PIP5K1C – PIPK domain-containing protein, Gallus gallus

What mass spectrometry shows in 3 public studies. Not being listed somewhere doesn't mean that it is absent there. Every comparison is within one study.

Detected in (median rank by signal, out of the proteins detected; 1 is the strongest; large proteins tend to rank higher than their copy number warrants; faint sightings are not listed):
* brain — no. 2000 of 6300 (1 study)

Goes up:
* day 6 vs day 1 of chondrogenic culture, in chondrogenic micromass cultures from chicken embryonic limb bud chondroprogenitor cells: 1.5-fold (n=3)

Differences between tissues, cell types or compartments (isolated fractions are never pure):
* migrasomes (collagen) vs cell body, in Gallus gallus embryo cells: 1.7-fold higher (n=3)